Title: Trafficking protein particle complex subunit (At1g51160) in Arabidopsis thaliana [AT1G51160]

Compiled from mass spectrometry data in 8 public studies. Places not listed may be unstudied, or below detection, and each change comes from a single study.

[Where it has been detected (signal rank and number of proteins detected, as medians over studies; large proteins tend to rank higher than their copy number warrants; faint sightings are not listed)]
whole plant | #2300 of 4300 (2 studies)
seedling | #2600 of 5000 (3 studies, 2400 to 3000)
leaf epidermis (Arabidopsis thaliana with Fusarium graminearum) | #2400 of 3600 (1 study)
leaf | #3000 of 4300 (1 study)

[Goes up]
Arabidopsis thaliana plants; nitrogen starvation vs control with nitrogen, in atg5 knockout: 1.5x (n=4)

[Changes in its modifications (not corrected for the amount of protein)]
K121 ubiquitination (K-ε-GG) (AT1G51160): 10-day-old Arabidopsis thaliana seedlings; dexamethasone (10 µM, 6 h, VND7 induction) vs mock, in VND7-VP16-GR line: 2.6x higher (n=4)
K153 ubiquitination (K-ε-GG) (AT1G51160): 10-day-old Arabidopsis thaliana seedlings; dexamethasone (10 µM, 6 h, VND7 induction) vs mock, in VND7-VP16-GR line: 2.5x higher (n=4)